**glutamyl-tRNA(Gln) amidotransferase, subunit B (GATB) in Equus caballus**

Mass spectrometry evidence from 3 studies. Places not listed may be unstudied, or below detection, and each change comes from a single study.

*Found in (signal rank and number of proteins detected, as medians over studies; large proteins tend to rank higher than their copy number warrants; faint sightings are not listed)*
left ventricle; rank 1600 of 3600 (2 studies, 1300 to 1900)
left atrium; rank 1600 of 3100 (3 studies, 1200 to 2000)
right atrium; rank 1900 of 3900 (2 studies, 1500 to 2200)
right ventricle; rank 2100 of 4600 (1 study)